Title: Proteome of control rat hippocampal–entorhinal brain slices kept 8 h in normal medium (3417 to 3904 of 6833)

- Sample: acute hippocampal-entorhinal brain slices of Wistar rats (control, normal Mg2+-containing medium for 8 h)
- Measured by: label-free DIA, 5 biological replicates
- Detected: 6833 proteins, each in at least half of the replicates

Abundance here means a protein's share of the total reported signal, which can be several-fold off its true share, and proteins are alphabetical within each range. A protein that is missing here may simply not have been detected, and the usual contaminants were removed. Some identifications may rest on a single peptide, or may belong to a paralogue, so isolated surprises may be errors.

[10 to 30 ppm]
Symbol	Name
A0A0G2JTT4	RAB30, member RAS oncogene family
A0A0G2JUJ9	SEC63 homolog, protein translocation regulator
A0A0G2JUZ5	Glycine cleavage system P protein
A0A0G2JW79	Paralemmin 3
A0A8I5ZK24	DDHD domain-containing 1
A0A8I5ZN24	Dehydrogenase/reductase 7
A0A8I5ZWM3	NADH dehydrogenase [ubiquinone] 1 subunit C1, mitochondrial
A0A8I5ZWP0	Matrin-3
A0A8I5ZXC8	Mitochondrial ribosomal protein S16
A0A8I6A3Z6	Phospholipid-transporting ATPase
A0A8I6A5E1	SWI/SNF-related, matrix-associated, actin-dependent regulator of chromatin, subfamily c, member 2
A0A8I6A8R1	Vacuolar ATPase assembly integral membrane protein VMA21
A0A8I6AP78	BAG cochaperone 4
A0A8I6ASM9	Essential MCU regulator, mitochondrial
A0A8I6AU01	Sys1 golgi-trafficking protein
A0A8I6AUP1	Ubiquitin-like protein 5
A0A8I6G8N1	Axin interactor, dorsalization-associated
A1m	Alpha-1-macroglobulin
Aarsd1	Alanyl-tRNA editing protein Aarsd1
Abcc1	Multidrug resistance-associated protein 1
Abcf1	ATP-binding cassette sub-family F member 1
Abhd10	Palmitoyl-protein thioesterase ABHD10, mitochondrial
Abraxas2	Abraxas 2, BRISC complex subunit
AC132020.1	28S ribosomal protein S36, mitochondrial
Acan	Aggrecan core protein
Acap2	Arf-GAP with coiled-coil, ANK repeat and PH domain-containing protein 2
Acot8	Acyl-coenzyme A thioesterase 8
Acox1	Peroxisomal acyl-coenzyme A oxidase 1
Acp2	Lysosomal acid phosphatase
Ada	Adenosine deaminase
Adcy1	Adenylate cyclase type 1
Adgrb2	Adhesion G protein-coupled receptor B2
Adhfe1	Hydroxyacid-oxoacid transhydrogenase, mitochondrial
Adi1	Acireductone dioxygenase
Akap10	A-kinase-anchoring protein 10
Akt1s1	AKT1 substrate 1
Ankmy2	Ankyrin repeat and MYND domain-containing 2
Ankrd34a	Ankyrin repeat domain-containing protein 34A
Ankrd63	Ankyrin repeat domain 63
Anp32e	Acidic leucine-rich nuclear phosphoprotein 32 family member E
Anxa1	Annexin A1
Apip	Methylthioribulose-1-phosphate dehydratase
Aplp2	Amyloid beta precursor like protein 2
Araf	Serine/threonine-protein kinase A-Raf
Arhgef12	Leukemia-associated Rho guanine nucleotide exchange factor
Arl5a	ADP-ribosylation factor-like protein 5A
Atg5	Autophagy protein 5
Atp13a1	Endoplasmic reticulum transmembrane helix translocase
Atpaf2	ATP synthase mitochondrial F1 complex assembly factor 2
B5DF52	C1q and TNF-related 4
Bace1	Beta-secretase 1
Bag2	BAG cochaperone 2
Bag5	BAG family molecular chaperone regulator 5
Bcat2	Branched-chain-amino-acid aminotransferase, mitochondrial
Bckdk	Branched-chain alpha-ketoacid dehydrogenase kinase
Bcl11a	BAF chromatin-remodeling complex subunit BCL11A
Bcl2l1	Bcl-2-like protein 1
Birc6	Baculoviral IAP repeat-containing 6
Bloc1s2	Biogenesis of lysosome-related organelles complex-1 subunit 2
Bltp3b	Similar to CG31653-PA, isoform CRA_a
Bmerb1	bMERB domain-containing protein 1
Bphl	Biphenyl hydrolase-like
Brinp2	BMP/retinoic acid-inducible neural-specific protein 2
Bsdc1	BSD domain-containing 1
Bspry	B box and SPRY domain-containing protein
C2cd5	C2 calcium-dependent domain-containing 5
Cacnb1	Voltage-dependent L-type calcium channel subunit beta-1
Cand2	Cullin-associated NEDD8-dissociated protein 2
Capn8	Calpain-8
Cbl	E3 ubiquitin-protein ligase CBL
Cbr1l2	Carbonyl reductase (NADPH)
Ccdc124	Coiled-coil domain-containing 124
Ccdc92	Coiled-coil domain-containing 92
Ccdc93	Coiled-coil domain-containing protein 93
Cd151	CD151 antigen
Cd38	ADP-ribosyl cyclase/cyclic ADP-ribose hydrolase 1
Cd82	CD82 antigen
Cdc23	Cell division cycle 23
Cdc34	Cell division cycle 34, ubiqiutin-conjugating enzyme
Cdc42bpa	Serine/threonine-protein kinase MRCK alpha
Cdc42se2	CDC42 small effector protein 2
Cdh10	Cadherin 10
Cdkl5	Cyclin-dependent kinase-like 5
Cds1	Phosphatidate cytidylyltransferase 1
Cfap418	Cilia- and flagella-associated protein 418
Chid1	Chitinase domain-containing protein 1
Chm	Rab proteins geranylgeranyltransferase component A 1
Chmp7	CHMP family, member 7 (Predicted), isoform CRA_a
Chpt1	Cholinephosphotransferase 1
Cisd3	CDGSH iron sulfur domain 3
Cldn12	Claudin 12
Clec16a	C-type lectin domain-containing 16A
Clec2l	C-type lectin domain family 2 member L
Clstn3	Calsyntenin-3
Cnnm1	Cyclin and CBS domain divalent metal cation transport mediator 1
Cntn4	Contactin-4
Coa6	Cytochrome c oxidase assembly factor 6
Col4a1	Collagen type IV alpha 1 chain
Col6a1	Collagen type VI alpha 1 chain
Commd10	COMM domain-containing 10
Commd2	COMM domain containing 2 (Predicted), isoform CRA_c
Copg1	Coatomer subunit gamma-1
Coq10a	Coenzyme Q10A
Coq3	Ubiquinone biosynthesis O-methyltransferase, mitochondrial
Cox15	COX15 homolog, cytochrome c oxidase assembly protein (Yeast), isoform CRA_a
Cpne8	Copine 8
Cpped1	Serine/threonine-protein phosphatase CPPED1
Csnk1a1	Casein kinase I isoform alpha
Csnk1g3	Casein kinase I isoform gamma-3
Ctif	CBP80/20-dependent translation initiation factor
Ctsa	Carboxypeptidase
Custos	Protein CUSTOS
Cyb5b	Cytochrome b5 type B
Cyp4x1	Cytochrome P450 4X1
D3ZSF9	RCG41580, isoform CRA_a
Daam2	Dishevelled-associated activator of morphogenesis 2
Dars2	Aspartate--tRNA ligase, mitochondrial
Dcakd	Dephospho-CoA kinase domain-containing protein
Dcun1d2	Defective in cullin neddylation 1 domain-containing 2
Ddx42	RNA helicase
Ddx46	Probable ATP-dependent RNA helicase DDX46
Ddx50	RNA helicase
Dek	Protein DEK
Dennd4c	DENN domain-containing 4C
Derl1	Derlin
Dgkg	Diacylglycerol kinase gamma
Dhodh	Dihydroorotate dehydrogenase (quinone), mitochondrial
Dhrs1	Dehydrogenase/reductase (SDR family) member 1
Dhtkd1	2-oxoadipate dehydrogenase complex component E1
Dhx36	ATP-dependent DNA/RNA helicase DHX36
Dmd	Dystrophin
Dnajc2	DnaJ homolog subfamily C member 2
Dnajc7	DnaJ heat shock protein family (Hsp40) member C7
Dnajc8	DnaJ homolog subfamily C member 8
Dnph1	5-hydroxymethyl-dUMP N-hydrolase
Dock7	Dedicator of cytokinesis 7
Dpp9	Dipeptidyl peptidase 9
Drg1	Developmentally regulated GTP binding protein 1
Dusp15	Dual specificity protein phosphatase 15
Ecsit	Evolutionarily conserved signaling intermediate in Toll pathway, mitochondrial
Efl1	Elongation factor-like GTPase 1
Efr3a	EFR3 homolog A
Egln1	Egl nine homolog 1
Ehbp1	EH domain-binding protein 1
Ei24	Etoposide-induced protein 2.4 homolog
Elmo1	Engulfment and cell motility 1 splice 1 variant
Elmod1	ELMO domain-containing 1
Emd	Emerin
ENSRNOG00000063280	Ribosomal_S5_C domain-containing protein
ENSRNOG00000069815	Heterogeneous nuclear ribonucleoproteins A2/B1
Epg5	Ectopic P-granules autophagy protein 5 homolog
Ephb2	Receptor protein-tyrosine kinase
Erap1	Endoplasmic reticulum aminopeptidase 1
Ercc2	General transcription and DNA repair factor IIH helicase subunit XPD
Erg28	Ergosterol biosynthesis 28 homolog
Esyt2	Extended synaptotagmin 2
Exoc6b	Exocyst complex component
Ezh1	[Histone H3]-lysine(27) N-trimethyltransferase
Faim2	Protein lifeguard 2
Fam131b	Protein FAM131B
Fam234b	Protein FAM234B
Fam81a	Protein FAM81A
Fbl	rRNA 2'-O-methyltransferase fibrillarin
Fbxo6	F-box only protein 6
Fbxw2	F-box/WD repeat-containing protein 2
Fcho2	F-BAR domain only protein 2
Fibp	FGF1 intracellular-binding protein
Foxk1	Forkhead box K1
Frmd5	FERM domain-containing 5
Frmpd4	FERM and PDZ domain-containing 4
Fuca1	Tissue alpha-L-fucosidase
Fxn	Frataxin, mitochondrial
G3V631	RAB guanine nucleotide exchange factor (GEF) 1 (Predicted), isoform CRA_a
G3V7Q7	IQ motif containing GTPase activating protein 1 (Predicted), isoform CRA_b
G3V985	Similar to SCO cytochrome oxidase deficient homolog 1 (Yeast) (Predicted)
Gabarapl1	Gamma-aminobutyric acid receptor-associated protein-like 1
Gabra3	Gamma-aminobutyric acid receptor subunit alpha-3
Gar1	H/ACA ribonucleoprotein complex subunit 1
Gatc	Glutamyl-tRNA(Gln) amidotransferase subunit C, mitochondrial
Gatm	Glycine amidinotransferase, mitochondrial
Gclm	Glutamate--cysteine ligase regulatory subunit
Gga1	Golgi-associated, gamma adaptin ear-containing, ARF-binding protein 1
Ggct	Gamma-glutamylcyclotransferase
Glrx2	Glutaredoxin-2, mitochondrial
Gnpda2	Glucosamine-6-phosphate isomerase
Golt1b	Golgi transport 1B
Gosr2	Golgi SNAP receptor complex member 2
Grik3	Glutamate receptor ionotropic, kainate 3
Gstk1	Glutathione S-transferase kappa 1
Gtf2i	General transcription factor II-I
Hacd2	Very-long-chain (3R)-3-hydroxyacyl-CoA dehydratase
Hace1	E3 ubiquitin-protein ligase HACE1
Hapln2	Hyaluronan and proteoglycan link protein 2
Hax1	HCLS1-associated protein X-1
Hbs1l	HBS1-like protein
Hcn3	Potassium/sodium hyperpolarization-activated cyclic nucleotide-gated channel 3
Hectd3	HECT domain E3 ubiquitin protein ligase 3
Hnrnpll	Heterogeneous nuclear ribonucleoprotein L-like
Hycc1	Family with sequence similarity 126, member A
I6LBX0	Protocadherin gamma a2
Icam1	Intercellular adhesion molecule 1
Ide	Insulin-degrading enzyme
Idi1	Isopentenyl-diphosphate Delta-isomerase 1
Igbp1	Immunoglobulin-binding protein 1
Il1rapl1	Interleukin-1 receptor accessory protein-like 1
Ildr2	Immunoglobulin-like domain-containing receptor 2
Inpp5f	Inositol polyphosphate-5-phosphatase F
Inpp5k	Inositol-polyphosphate 5-phosphatase
Itga6	Integrin subunit alpha 6
Itsn2	Intersectin 2
Katnal1	Katanin p60 ATPase-containing subunit A-like 1
Katnb1	Katanin p80 WD40 repeat-containing subunit B1
Kcnj3	G protein-activated inward rectifier potassium channel 1
Kcnj6	G protein-activated inward rectifier potassium channel 2
Kdelr1	ER lumen protein-retaining receptor 1
Kif3b	Kinesin-like protein
Klhl22	Kelch-like protein 22
Lactb	Lactamase, beta
Lamb1	Laminin subunit beta 1
Lamp2	Lysosome-associated membrane glycoprotein 2
Lamp5	Lysosome-associated membrane glycoprotein 5
Lamtor2	Late endosomal/lysosomal adaptor, MAPK and MTOR activator 2
Lamtor4	Ragulator complex protein LAMTOR4
Letmd1	LETM1 domain-containing 1
Limch1	LIM and calponin homology domains 1
Lipe	Hormone-sensitive lipase
Litaf	Lipopolysaccharide-induced tumor necrosis factor-alpha factor homolog
Lmtk3	Lemur tyrosine kinase 3
LOC100361008	Cytochrome c oxidase subunit 5A, mitochondrial
Lrrc2	Leucine-rich repeat-containing 2
Lrrc73	Leucine-rich repeat-containing protein 73
Lrrc8b	Leucine-rich repeat-containing 8 VRAC subunit B
Lrrtm2	Leucine-rich repeat transmembrane neuronal protein 2
Lsm6	RCG51654, isoform CRA_a
Lsm7	LSM7 homolog, U6 small nuclear RNA and mRNA degradation-associated
Lypd1	Ly6/PLAUR domain-containing protein 1
Lyrm4	LYR motif-containing 4
Magi1	Membrane-associated guanylate kinase, WW and PDZ domain-containing protein 1
Maip1	m-AAA protease-interacting protein 1, mitochondrial
Map9	Microtubule-associated protein 9
Mark4	Non-specific serine/threonine protein kinase
Mast1	Microtubule-associated serine/threonine-protein kinase 1
Matn4	Matrilin 4
Mblac1	Metallo-beta-lactamase domain-containing protein 1
Mcrip1	Mapk-regulated corepressor-interacting protein 1
Mfsd4a	Major facilitator superfamily domain-containing 4A
Mgrn1	E3 ubiquitin-protein ligase MGRN1
Mief1	Mitochondrial dynamics protein MID51
Miga2	Mitoguardin 2
Mlycd	Malonyl-CoA decarboxylase, mitochondrial
Mms19	MMS19 nucleotide excision repair protein
Mocs2	Molybdopterin synthase catalytic subunit
Mrpl10	Large ribosomal subunit protein uL10m
Mrpl11	Mitochondrial ribosomal protein L11
Mrpl14	Large ribosomal subunit protein uL14m
Mrpl2	Large ribosomal subunit protein uL2m
Mrpl21	Mitochondrial ribosomal protein L21
Mrpl4	Mitochondrial ribosomal protein L4
Mrpl45	Mitochondrial ribosomal protein L45
Mrpl58	Mitochondrial ribosomal protein L58
Mrps23	Mitochondrial ribosomal protein S23
Mrps26	Small ribosomal subunit protein mS26
Mrps5	Mitochondrial ribosomal protein S5
Mrps7	Small ribosomal subunit protein uS7m
Mrtfb	Myocardin-related transcription factor B
Msra	Mitochondrial peptide methionine sulfoxide reductase
Mtmr7	Phosphatidylinositol-3-phosphatase
Mvk	Mevalonate kinase
Mybbp1a	Myb-binding protein 1A
Mycbp	Myc-binding protein
Naa30	N(alpha)-acetyltransferase 30, NatC catalytic subunit
Naa50	N(alpha)-acetyltransferase 50, NatE catalytic subunit
Nap1l5	Nucleosome assembly protein 1-like 5
Nat8l	N-acetylaspartate synthetase
Ncoa5	Nuclear receptor coactivator 5
Ndufaf7	Protein arginine methyltransferase NDUFAF7, mitochondrial
Nherf2	Na(+)/H(+) exchange regulatory cofactor NHE-RF2
Nipa1	NIPA magnesium transporter 1
Nipal3	NIPA-like domain-containing 3
Nkiras1	NFKB inhibitor-interacting Ras-like 1
Nlrp2	NLR family pyrin domain-containing 2
Nlrx1	NLR family member X1
Nova1	RNA-binding protein Nova-1
Npm3	Nucleophosmin/nucleoplasmin, 3
Nrbp1	Nuclear receptor-binding protein 1
Nt5c1a	5'-nucleotidase, cytosolic IA
Ntng1	Netrin G1
Nubpl	NUBP iron-sulfur cluster assembly factor-like
Numb	Protein numb homolog
Nup155	Nuclear pore complex protein Nup155
Nup93	Nuclear pore complex protein Nup93
Nxf1	Nuclear RNA export factor 1
Nxn	Nucleoredoxin
Ogfr	Opioid growth factor receptor
Olfm2	Noelin-2
Oplah	5-oxoprolinase
Osbpl2	Oxysterol-binding protein
Osbpl6	Oxysterol-binding protein
Oscp1	Protein OSCP1
Ostc	Oligosaccharyltransferase complex subunit OSTC
Pam16	Presequence translocase-associated motor 16
Pars2	Probable proline--tRNA ligase, mitochondrial
Pcdh10	Protocadherin 10
Pcmtd1	Protein-L-isoaspartate (D-aspartate) O-methyltransferase domain-containing 1
Pcyt1b	Choline-phosphate cytidylyltransferase B
Pdcl	Phosducin-like protein
Pde4a	3',5'-cyclic-AMP phosphodiesterase 4A
Pdlim4	PDZ and LIM domain protein 4
Pdxdc1	Pyridoxal-dependent decarboxylase domain-containing 1
Pfkfb2	6-phosphofructo-2-kinase/fructose-2,6-bisphosphatase 2
Pigs	GPI-anchor transamidase component PIGS
Pigt	Phosphatidylinositol glycan anchor biosynthesis, class T
Pip4p1	Type 1 phosphatidylinositol 4,5-bisphosphate 4-phosphatase
Pir	Pirin
Pitpnb	Phosphatidylinositol transfer protein beta isoform
Pla2g6	85/88 kDa calcium-independent phospholipase A2
Plcb4	1-phosphatidylinositol 4,5-bisphosphate phosphodiesterase beta-4
Plekha6	Pleckstrin homology domain-containing A6
Plppr1	Phospholipid phosphatase-related protein type 1
Pls1	Plastin 1
Plxna2	Plexin A2
Plxnd1	Plexin D1
Pmch	Pro-MCH
Pmm2	Phosphomannomutase
Pnkd	PNKD metallo-beta-lactamase domain-containing
Pnma8b	PNMA family member 8B
Polr2b	DNA-directed RNA polymerase subunit beta
Pom121	Nuclear envelope pore membrane protein POM 121
Ppcs	Phosphopantothenoylcysteine synthetase
Ppp1r12c	Protein phosphatase 1 regulatory subunit
Prdm10	PR domain zinc finger protein 10
Prdx4	Peroxiredoxin-4
Prex1	Phosphatidylinositol-3,4,5-trisphosphate-dependent Rac exchange factor 1
Prkra	Interferon-inducible double-stranded RNA-dependent protein kinase activator A
Prr7	Proline-rich protein 7
Prrc2c	Proline-rich coiled-coil 2C
Ptdss2	Phosphatidylserine synthase 2
Ptgs2	Prostaglandin G/H synthase 2
Ptp4a1	Protein tyrosine phosphatase type IVA 1
Ptpn1	Tyrosine-protein phosphatase non-receptor type 1
Ptprr	Receptor-type tyrosine-protein phosphatase R
Ptrhd1	Aminoacyl-tRNA hydrolase
Pyroxd2	Pyridine nucleotide-disulfide oxidoreductase domain-containing protein 2
Q4QQS6	Dolichyl-phosphate beta-glucosyltransferase
Q505I4	UPF0235 protein C15orf40 homolog
Q5RK25	Phosphomannomutase
Q5XIP2	GPI-anchor transamidase
Q6AYB2	RCG53912, isoform CRA_a
Q6MG66	LSM2 homolog, U6 small nuclear RNA and mRNA degradation-associated
Q71DI1	Dermcidin
Qng1	Queuosine salvage protein
Qrich1	Glutamine-rich 1
Rabep1	Rab GTPase-binding effector protein 1
Ranbp3	RAN-binding protein 3
Rapgef3	Rap guanine nucleotide exchange factor 3
Rb1cc1	RB1-inducible coiled-coil 1
Rbbp9	Serine hydrolase RBBP9
Rbfox3	RNA binding protein fox-1 homolog 3
Rbm15b	RNA-binding motif protein 15B
Rbm3	RNA-binding protein 3
Rcan1	Calcipressin-1
Reps2	RALBP1 associated Eps domain containing protein 2
Rgs12	Regulator of G-protein signaling 12
Rhof	Ras homolog family member F, filopodia associated
Rin1	Ras and Rab interactor 1
Rmdn1	Regulator of microtubule dynamics protein 1
Rmnd1	Required for meiotic nuclear division 1 homolog
Rnf214	Ring finger protein 214
Rnps1	RNA-binding protein with serine-rich domain 1
Rps15	Small ribosomal subunit protein uS19
Rras	Ras-related protein R-Ras
Rtn4rl2	Reticulon-4 receptor-like 2
Rwdd1	RWD domain-containing protein 1
Sap18	Histone deacetylase complex subunit SAP18
Sardh	Sarcosine dehydrogenase, mitochondrial
Sars2	Serine--tRNA ligase
Sat2	Spermidine/spermine N1-acetyltransferase family member 2
Sbds	Ribosome maturation protein SBDS
Scfd1	Sec1 family domain-containing protein 1
Scn3b	Sodium channel regulatory subunit beta-3
Scyl1	N-terminal kinase-like protein
Sdcbp	Syntenin-1
Sec24b	SEC24 homolog B, COPII coat complex component
Sel1l	Protein sel-1 homolog 1
Selenom	Selenoprotein M
Serinc5	Serine incorporator 5
Sf1	Splicing factor 1
Sf3a3	Splicing factor 3a, subunit 3
Sh2d5	SH2 domain containing 5
Shc3	SHC-transforming protein 3
Shfl	Shiftless antiviral inhibitor of ribosomal frameshifting protein homolog
Shisa9	Shisa family member 9
Shoc2	Leucine-rich repeat protein SHOC-2
Skic3	Tetratricopeptide repeat domain 37
Slain2	SLAIN motif family, member 2
Slc12a6	Solute carrier family 12, member 6
Slc24a4	Solute carrier family 24 member 4
Slc25a29	Mitochondrial basic amino acids transporter
Slc39a10	Solute carrier family 39 member 10
Slc4a1ap	Solute carrier family 4 member 1 adaptor protein
Slc9a7	Sodium/hydrogen exchanger
Slitrk1	SLIT and NTRK-like family, member 1
Slmap	Sarcolemmal membrane-associated protein
Smad2	Mothers against decapentaplegic homolog 2
Smpd2	Sphingomyelin phosphodiesterase 2
Smu1	WD40 repeat-containing protein SMU1
Smyd5	Histone-lysine N-trimethyltransferase SMYD5
Snapin	SNARE-associated protein Snapin
Snf8	Vacuolar-sorting protein SNF8
Snx16	Sorting nexin-16
Sorl1	Sortilin-related receptor
Spast	Spastin
Specc1	Sperm antigen with calponin homology and coiled-coil domains 1
Spesp1	Sperm equatorial segment protein 1
Spire1	Spire-type actin nucleation factor 1
Spock2	SPARC/osteonectin, cwcv and kazal-like domains proteoglycan 2
Spon1	Spondin-1
Srp19	Signal recognition particle 19 kDa protein
Srp54	Signal recognition particle subunit SRP54
Srsf5	Serine/arginine-rich splicing factor 5
Stam2	Signal transducing adapter molecule 2
Stambp	STAM-binding protein
Stk26	Protein kinase domain-containing protein
Stx16	Syntaxin 16
Stx4	Syntaxin-4
Stxbp3	Syntaxin binding protein 3, isoform CRA_a
Stxbp6	Syntaxin-binding protein 6
Sumo1	Small ubiquitin-related modifier 1
Supv3l1	ATP-dependent RNA helicase SUPV3L1, mitochondrial
Taok2	Serine/threonine-protein kinase TAO2
Tbc1d9b	TBC1 domain family member 9B
Tbl1xr1	TBL1X receptor 1
Tbl2	RCG21429, isoform CRA_b
Tcea1	Transcription elongation factor A protein 1
Tcerg1	Transcription elongation regulator 1
Tenm1	Teneurin transmembrane protein 1
Tfam	Transcription factor A, mitochondrial
Tgm2	Protein-glutamine gamma-glutamyltransferase 2
Tial1	Tia1 cytotoxic granule-associated RNA-binding protein-like 1
Timm23-ps8	Mitochondrial import inner membrane translocase subunit TIM23
Timm8b	Mitochondrial import inner membrane translocase subunit Tim8 B
Timmdc1	Complex I assembly factor TIMMDC1, mitochondrial
Tjp2	Tight junction protein 2
Tk2	Thymidine kinase 2
Tmcc3	Transmembrane and coiled-coil domain family 3
Tmed5	Transmembrane emp24 domain-containing protein 5
Tmem109	Voltage-gated monoatomic cation channel TMEM109
Tmem132b	Transmembrane protein 132B
Tmem178b	Transmembrane protein 178B
Tmem35a	Novel acetylcholine receptor chaperone
Tmem38a	Trimeric intracellular cation channel type A
Tmem43	Transmembrane protein 43
Tmem70	Similar to RIKEN cDNA 2210416J16 (Predicted), isoform CRA_b
Tpbg	Trophoblast glycoprotein
Tpr	Nucleoprotein TPR
Trappc13	Trafficking protein particle complex subunit 13
Trmt112	Multifunctional methyltransferase subunit TRM112-like protein
Trpv2	Transient receptor potential cation channel subfamily V member 2
Ttbk1	Tau tubulin kinase 1
Txndc9	Thioredoxin domain-containing protein 9
Uap1	UDP-N-acetylglucosamine pyrophosphorylase 1
Ube2d1	Ubiquitin-conjugating enzyme E2 D1
Ube2g1	Ubiquitin-conjugating enzyme E2 G1
Ube4b	Ubiquitination factor E4B
Ubp1	Upstream-binding protein 1
Ufl1	E3 UFM1-protein ligase 1
Ulk3	Serine/threonine-protein kinase ULK3
Uqcc1	RCG37273, isoform CRA_a
Urod	Uroporphyrinogen decarboxylase
Usp11	Ubiquitin carboxyl-terminal hydrolase 11
Usp15	Ubiquitin carboxyl-terminal hydrolase 15
Usp31	Ubiquitin-specific peptidase 31
Vipas39	Spermatogenesis-defective protein 39 homolog
Vmp1	Vacuole membrane protein 1
Vps33b	Vacuolar protein sorting-associated protein 33B
Vps36	Vacuolar protein-sorting-associated protein 36
Vps39	VPS39 subunit of HOPS complex
Washc1	WASH complex subunit 1
Wdr11	WD repeat domain 11
Wdr20	WD repeat domain 20
Wdr26	WD repeat-containing protein 26
Wdr91	WD repeat-containing protein 91
Yif1b	Protein YIF1B
Zc3h7b	Zinc finger CCCH-type-containing 7B
Zer1	Zyg-11-related, cell cycle regulator
Zfand2b	AN1-type zinc finger protein 2B
Zfyve1	Zinc finger FYVE-type-containing 1
Znfx1	NFX1-type zinc finger-containing protein 1